**Oryza sativa Os02g0557600 – Ligatin (Hepatocellular carcinoma-associated antigen 56) [Q0E0D4]**

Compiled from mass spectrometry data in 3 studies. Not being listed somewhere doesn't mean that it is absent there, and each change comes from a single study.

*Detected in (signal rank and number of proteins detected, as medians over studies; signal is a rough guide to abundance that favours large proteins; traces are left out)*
- seed	no. 1400 of 6000 (1 study)
- leaf	no. 3600 of 7500 (3 studies, 2500 to 4100)

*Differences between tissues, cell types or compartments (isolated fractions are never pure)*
- seed vs leaf, in Oryza sativa: 2.3-fold higher (n=3)